AP2M1 (Adaptor related protein complex 2 subunit mu 1), Chlorocebus sabaeus

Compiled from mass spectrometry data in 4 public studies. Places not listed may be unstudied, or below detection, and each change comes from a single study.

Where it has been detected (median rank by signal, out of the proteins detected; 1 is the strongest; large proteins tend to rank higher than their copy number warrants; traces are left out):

  COS-7 cells	rank 970 of 7900 (1 study)
  Vero E6 cells	rank 1400 of 5100 (2 studies, 1400 to 1500)
  Vero E6 cells (Chlorocebus sabaeus with Severe acute respiratory syndrome coronavirus 2)	rank 1500 of 4400 (3 studies, 870 to 1500)